## Pseudomonas aeruginosa pscE Type 3 secretion system chaperone PscE

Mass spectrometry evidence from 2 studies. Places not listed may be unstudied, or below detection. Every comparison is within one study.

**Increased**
• Pseudomonas aeruginosa UCBPP-PA14 cells in MOPS minimal medium | nutrient-replete growth vs 48 h nitrogen starvation | quantified only in Nutrient replete (n=4)

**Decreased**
• Pseudomonas aeruginosa clinical isolate LESB58 grown in cation-adjusted Mueller-Hinton broth | hydrogen peroxide (2 h) vs untreated 2 h control | 8.2× (n=4)
• Pseudomonas aeruginosa clinical isolate LESB58 grown in cation-adjusted Mueller-Hinton broth | carbenicillin (4 h) vs untreated 4 h control | 9.9× (n=4)